## Ttc7b (Tetratricopeptide repeat protein 7B), Mus musculus [E9Q6P5]

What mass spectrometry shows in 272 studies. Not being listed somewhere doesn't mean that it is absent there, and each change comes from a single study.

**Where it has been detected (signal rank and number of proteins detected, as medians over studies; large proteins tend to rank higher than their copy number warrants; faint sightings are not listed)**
• thalamus | no. 570 of 8800 (1 study)
• Hoxb8-derived macrophages | no. 400 of 4300 (1 study)
• prefrontal cortex | no. 900 of 5600 (4 studies, 490 to 1500)
• sciatic nerve | no. 1200 of 7000 (3 studies, 970 to 4100)
• striatum | no. 1200 of 5700 (7 studies, 810 to 2100)
• primary neurons | no. 1600 of 9200 (1 study)
• brain | no. 1300 of 5200 (38 studies, middle half 900 to 1800)
• cerebral cortex | no. 1200 of 5000 (13 studies, middle half 930 to 1800)
• circle of Willis | no. 1100 of 4000 (1 study)
• hippocampus | no. 1200 of 4300 (37 studies, middle half 1000 to 1500)
• nucleus accumbens | no. 1100 of 3600 (2 studies, 1100 to 1200)
• ventral tegmental area | no. 1100 of 3200 (1 study)
• subcutaneous adipose tissue | no. 1500 of 6200 (2 studies, 820 to 2200)
• dorsal root ganglion | no. 1700 of 7900 (3 studies, 1200 to 2300)
• frontal cortex | no. 1500 of 5400 (2 studies, 810 to 2100)
• cerebellum | no. 1600 of 5500 (9 studies, middle half 1000 to 2200)
• visceral adipose tissue | no. 1700 of 6400 (2 studies, 860 to 2600)
• heart left ventricle | no. 1600 of 5000 (3 studies, 1100 to 2500)
• midbrain | no. 1700 of 5100 (1 study)
• cardiomyocytes | no. 1800 of 5800 (2 studies, 1700 to 1900)
• liver endothelial cells | no. 1500 of 4100 (1 study)
• cultured hippocampal neurons | no. 1600 of 4400 (1 study)
• neural retina | no. 1900 of 6200 (2 studies, 1700 to 2100)
• T-cell blasts | no. 1600 of 4100 (1 study)
• hypothalamus | no. 2000 of 6300 (5 studies, 1300 to 2200)
• corpus callosum | no. 1800 of 5100 (2 studies, 1000 to 2600)
• dentate gyrus | no. 1600 of 3800 (2 studies, 1400 to 1800)
• liver sinusoidal endothelial cells | no. 2100 of 6500 (1 study)
• aorta | no. 1800 of 4600 (2 studies, 820 to 2700)
• cerebral microvessels | no. 1300 of 2300 (1 study)
• thoracic aorta | no. 2400 of 7900 (1 study)
• olfactory bulb | no. 1600 of 3600 (3 studies, 860 to 2500)
• medial prefrontal cortex | no. 1300 of 2400 (1 study)
• glomeruli | no. 2700 of 9700 (1 study)
• epididymal white adipose tissue | no. 2200 of 5500 (4 studies, 1100 to 2700)
• kidney glomerulus | no. 2900 of 8800 (1 study)
• mixed forebrain culture | no. 1800 of 3300 (1 study)
• tendon | no. 1500 of 2300 (1 study)
• cortical GFP-negative cells | no. 2200 of 4700 (1 study)
• glomerular endothelial cells | no. 2100 of 4000 (1 study)
• cortical neurons | no. 2600 of 5800 (4 studies, 2200 to 4400)
• hippocampal neurons | no. 2900 of 7300 (2 studies, 2700 to 3200)
• forebrain | no. 3000 of 7600 (1 study)
• brain endothelial cells | no. 2400 of 4900 (4 studies, 1400 to 2800)
• gonadal white adipocytes | no. 3000 of 7600 (1 study)
• brown adipose tissue | no. 2700 of 6000 (5 studies, 1600 to 4100)
• spinal cord | no. 2100 of 3400 (4 studies, 1300 to 2500)
• right ventricle | no. 2600 of 4900 (3 studies, 2400 to 3200)
• retina | no. 2600 of 4600 (8 studies, middle half 2300 to 2700)
• bEnd.3 cells | no. 2800 of 5300 (2 studies, 2500 to 3100)
• heart | no. 2700 of 4800 (14 studies, middle half 2300 to 3100)
• cortex | no. 2900 of 5400 (2 studies, 1200 to 4600)
• adipose tissue | no. 3200 of 6500 (1 study)
• gonadal adipose tissue | no. 3200 of 6400 (1 study)
• diaphragm | no. 3100 of 6100 (1 study)
• kidney | no. 3100 of 5800 (5 studies, 1900 to 4500)
• left ventricle | no. 2800 of 4900 (4 studies, 2300 to 3400)
• left atrium | no. 3000 of 5300 (2 studies, 2700 to 3300)
• liver | no. 3500 of 7200 (11 studies, middle half 2900 to 5000)
• podocytes | no. 3500 of 7400 (1 study)
• hippocampal CA pyramidal cell layer | no. 2600 of 3800 (1 study)
• kidney tubules | no. 3300 of 6100 (2 studies, 2700 to 3900)
• right atrium | no. 3200 of 5500 (2 studies, 2800 to 3500)
• soleus muscle | no. 3200 of 5000 (3 studies, 2500 to 3300)
• lung | no. 3600 of 6300 (11 studies, middle half 2600 to 4000)
• subcutaneous white adipose tissue | no. 3600 of 6100 (3 studies, 1300 to 3700)
• glomerulus | no. 4000 of 7200 (2 studies, 3400 to 4600)
• MIN6 cells | no. 4600 of 8300 (1 study)
• pancreatic islets | no. 4700 of 8500 (2 studies, 4400 to 5000)
• microglia | no. 4800 of 8300 (2 studies, 4400 to 5200)
• bone marrow-derived macrophages | no. 4500 of 7200 (2 studies, 4400 to 4700)
• embryo head | no. 4600 of 7400 (1 study)
• hippocampal graft (Homo sapiens with Mus musculus) | no. 4800 of 7600 (1 study)
• ovary | no. 4700 of 6900 (2 studies, 3900 to 5500)
• hepatocytes | no. 4800 of 7100 (2 studies, 4500 to 5100)
• mammary xenograft tumor (Homo sapiens with Mus musculus) | no. 5200 of 8300 (1 study)
• fibroblasts | no. 5300 of 7900 (1 study)
• pancreas | no. 5400 of 7900 (1 study)
• spleen | no. 5700 of 8800 (2 studies, 5400 to 6000)
• IMG microglial cells | no. 5600 of 8100 (1 study)

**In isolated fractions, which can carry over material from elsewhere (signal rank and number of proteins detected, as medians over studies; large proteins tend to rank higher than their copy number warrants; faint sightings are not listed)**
• cerebral cortex, synaptoneurosomes | no. 410 of 8600 (1 study)
• dermal microvascular endothelial cells, extracellular vesicles | no. 290 of 3300 (1 study)
• brain, membranes | no. 380 of 3900 (3 studies, 240 to 910)
• brain, synaptic vesicles | no. 520 of 3100 (1 study)
• striatum synaptosomes, synaptosomes | no. 520 of 2500 (1 study)
• striatum, synaptosomes | no. 960 of 7800 (1 study)
• cerebral cortex, synaptic fraction | no. 460 of 1700 (1 study)
• cerebral cortex, synaptosomes | no. 990 of 6400 (2 studies, 660 to 1300)
• brain endothelial cells, extracellular vesicles | no. 910 of 4900 (1 study)
• hippocampus, P2 membrane fraction | no. 760 of 2900 (1 study)
• heart left ventricle, soluble fraction | no. 910 of 3800 (1 study)
• T-cell blasts, exosomes | no. 840 of 3100 (1 study)
• hippocampus, synaptosomes | no. 1100 of 4900 (4 studies, 600 to 1400)
• brain, synaptoneurosomes | no. 1100 of 4300 (1 study)
• T-cell blasts, T-cell immunological synaptosomes | no. 980 of 3300 (1 study)
• brain and spinal cord, myelin | no. 1200 of 4400 (1 study)
• retina, membranes | no. 1200 of 4200 (1 study)
• heart, membranes | no. 1400 of 4900 (1 study)
• brain microvessels, microvascular fragments | no. 2500 of 9100 (1 study)

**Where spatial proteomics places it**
• plasma membrane | cortical neurons, primary neurons

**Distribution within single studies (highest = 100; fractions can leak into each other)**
• left ventricle 100, right ventricle 99, left atrium 57, right atrium 46
• brain 100, liver 23, kidney 19
• brain 100, kidney 25, liver 25
• brain 100, gonadal adipose tissue 43, subcutaneous white adipose tissue 34, lung 30, down to large intestine 10
• sciatic nerve 100, dorsal spinal cord 47, dorsal root ganglion 41

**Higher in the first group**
• Compound 27 Elovl1 inhibitor (7 days) vs vehicle [membrane fraction of bone marrow cells from INR leukemic mice co-cultured with bone marrow endothelial cells]: 1.6x (n=3)
• aged vs postnatal day 25 [brain of mice]: 1.7x (n=3)
• 4 weeks vs 1 week of age [brain of C57BL/6J mice]: 3.7x (n=9)
• CD3/CD28 activation for 48 h vs non-stimulated, empty vector [primary CD4+ T cells from mice transduced with an empty vector]: 1.5x (n=4)
• CD3/CD28 stimulation for 48 h vs not stimulated, Foxk1 knockout [CD8+ T cells from wild-type mice]: quantified only in KO 48 h (n=4)
• CYLD-deficient vs wild-type, day 3 of reprogramming [mouse embryonic fibroblasts and early iPSC colonies during reprogramming with Yamanaka factors]: 1.7x (n=3)
• CYLD-deficient vs wild-type, day 4 of reprogramming [mouse embryonic fibroblasts and early iPSC colonies during reprogramming with Yamanaka factors]: 1.9x (n=3)
• high-fat diet vs control diet [subcutaneous white adipose tissue of adult male C57BL/6 mice]: 1.7x (n=6)

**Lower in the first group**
• 4 weeks high-fat diet then 4 weeks chow vs 8 weeks regular chow [epididymal visceral white adipose tissue of mice]: quantified only in chow 8 wk (n=5)
• medium from Atg7 knockout adipocytes vs medium from wild type adipocytes, both on high-fat diet [medium conditioned for 24 h by gonadal white adipose tissue adipocytes from high-fat-diet-fed mice]: 3.8x (n=4)
• hepatocyte Tsc1 knockout with RagA GTP vs wild type [livers of adult female mice after 24 h fasting]: 1.7x (n=4)
• liver-specific Lonp1 knockout vs wild type [liver of mice]: 1.9x (n=3)
• IL-4 vs untreated [cultured primary mouse mast cells]: 1.8x (n=4)
• IgE and IL-4 vs untreated [cultured primary mouse mast cells]: 1.6x (n=4)
• IL-4 and IL-33 vs untreated [cultured primary mouse mast cells]: 1.6x (n=4)
• IgE, IL-4 and IL-33 vs untreated [cultured primary mouse mast cells]: 1.6x (n=4)
• Ndufs4 knockout vs non-targeting control [allograft tumors of mouse melanoma cells grown in C57BL/6 mice]: 1.4x (n=4)
• Pkp2 conditional knockout vs control [right ventricle of mice]: 1.4x (n=5)

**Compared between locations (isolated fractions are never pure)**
• isolated brain endothelial cells vs full brain tissue [Mus musculus]: 2.4x lower (n=4)
• GFP-positive interneurons vs GFP-negative cells, both sham [Mus musculus]: 2.4x higher (n=6)
• kidney vs brain [Mus musculus]: 5.3x lower (n=2)
• kidney vs brain [Mus musculus]: 4x lower (n=2)
• kidney vs liver, ZT10 [Mus musculus nuclear extract]: 2.3x higher (n=3)
• left atrium vs left ventricle [heart tissue of mice]: 1.7x lower (n=3)
• liver vs brain [Mus musculus]: 4.4x lower (n=2)
• liver vs brain [Mus musculus]: 4.1x lower (n=2)
• lung vs liver, ZT7 [Mus musculus nuclear extract]: 1.7x higher (n=3)
• lung vs liver, ZT10 [Mus musculus nuclear extract]: 4.5x higher (n=3)
• mesangial cells vs endothelial cells [Mus musculus]: 1.7x lower (n=5)
• podocytes vs endothelial cells [Mus musculus]: 2.7x lower (n=5)
• right atrium vs right ventricle [heart tissue of mice]: 2.1x lower (n=3)
• TIS vs parental cell lysate [Mus musculus T-cell blasts]: 2.4x higher (n=3)
• exosomes vs parental cell lysate [Mus musculus T-cell blasts]: 5.5x higher (n=3)
• TIS vs parental cell lysate [Mus musculus T-cell blasts]: 8.9x higher (n=3)
• exosomes vs parental cell lysate [Mus musculus T-cell blasts]: 4.2x higher (n=3)

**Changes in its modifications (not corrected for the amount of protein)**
• S158 phosphorylation (E9Q6P5): dexamethasone vs untreated, both unstimulated [mouse 3T3-L1 adipocytes differentiated in culture]: 3.9x lower (n=4)
• S159 phosphorylation (E9Q6P5): JAK2 V617F vs wild-type JAK2, both untreated [mouse Ba/F3 pro-B cells expressing JAK2]: quantified only in V617F untreated (n=4)
• S159 phosphorylation (E9Q6P5): EPO vs untreated, wild-type JAK2 [mouse Ba/F3 pro-B cells expressing JAK2]: quantified only in WT EPO (n=4)
• S160 phosphorylation (E9Q6P5): chronic insulin vs untreated, both insulin-stimulated [mouse 3T3-L1 adipocytes differentiated in culture]: 1.8x lower (n=4)
• S160 phosphorylation (E9Q6P5): dexamethasone vs untreated, both insulin-stimulated [mouse 3T3-L1 adipocytes differentiated in culture]: 1.6x lower (n=4)
• S160 phosphorylation (E9Q6P5): TNF vs untreated, both insulin-stimulated [mouse 3T3-L1 adipocytes differentiated in culture]: 1.5x lower (n=4)
• S160 phosphorylation (E9Q6P5): dexamethasone vs untreated, both unstimulated [mouse 3T3-L1 adipocytes differentiated in culture]: 1.9x lower (n=4)
• S160 phosphorylation (E9Q6P5): TNF vs untreated, both unstimulated [mouse 3T3-L1 adipocytes differentiated in culture]: 2x lower (n=4)
• S202 phosphorylation (E9Q6P5): long-acting glucagon analogue vs vehicle, chow diet [liver of mice]: 2.4x lower (n=4)
• S630 phosphorylation (E9Q6P5): chronic insulin vs untreated, both insulin-stimulated [mouse 3T3-L1 adipocytes differentiated in culture]: 2.5x lower (n=4)
• S630 phosphorylation (E9Q6P5): HBSS starvation (1 h) vs fed DMEM, in ULK1-re-expressing cells [ULK1/ULK2 double knockout mouse embryonic fibroblasts]: 1.6x lower (n=5)
• S630 phosphorylation (E9Q6P5): human ULK1 re-expression vs vector control, both starved in HBSS [ULK1/ULK2 double knockout mouse embryonic fibroblasts]: 2x lower (n=5)
• S673 phosphorylation (E9Q6P5): insulin (100 nM, 10 min) vs no insulin, in control cells [mouse 3T3-L1 adipocytes differentiated in culture]: 5.8x lower (n=6)
• S673 phosphorylation (E9Q6P5): insulin (100 nM, 10 min) vs no insulin, in MPQ-treated cells [mouse 3T3-L1 adipocytes differentiated in culture]: 2.7x lower (n=4)
• S673 phosphorylation (E9Q6P5): etoposide (0.5 µM, 4 h) vs untreated [mouse embryonic stem cells grown in SILAC medium]: 1.7x higher (n=2)
• S677 phosphorylation (E9Q6P5): chronic insulin vs untreated, both insulin-stimulated [mouse 3T3-L1 adipocytes differentiated in culture]: 1.9x lower (n=4)
• S677 phosphorylation (E9Q6P5): dexamethasone vs untreated, both unstimulated [mouse 3T3-L1 adipocytes differentiated in culture]: 1.6x lower (n=4)
• S677 phosphorylation (E9Q6P5): 72 h of epiblast-like cell induction vs untreated [mouse embryonic stem cells (E14TG2a) differentiated towards epiblast-like cells]: 3.9x lower (n=4)
• S678 phosphorylation (E9Q6P5): chronic insulin vs untreated, both insulin-stimulated [mouse 3T3-L1 adipocytes differentiated in culture]: 1.9x lower (n=4)
• S678 phosphorylation (E9Q6P5): dexamethasone vs untreated, both unstimulated [mouse 3T3-L1 adipocytes differentiated in culture]: 1.6x lower (n=4)
• S678 phosphorylation (E9Q6P5): 72 h of epiblast-like cell induction vs untreated [mouse embryonic stem cells (E14TG2a) differentiated towards epiblast-like cells]: 3.4x lower (n=4)
• S681 phosphorylation (E9Q6P5): ruxolitinib and EPO vs EPO alone, wild-type JAK2 [mouse Ba/F3 pro-B cells expressing JAK2]: 2.1x higher (n=4)